## PA14_46720 3-dmu-9_3-mt domain-containing protein in Pseudomonas aeruginosa

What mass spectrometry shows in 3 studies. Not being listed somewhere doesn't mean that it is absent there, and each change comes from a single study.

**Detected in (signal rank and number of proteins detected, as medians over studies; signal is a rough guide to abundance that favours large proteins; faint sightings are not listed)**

pellicle biofilm; #460 of 1800 (1 study)
cultured cells; #1400 of 2700 (3 studies, 1300 to 1800)

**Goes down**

nutrient-replete growth vs 48 h nitrogen starvation — Pseudomonas aeruginosa UCBPP-PA14 cells in MOPS minimal medium — 7.4x (n=4)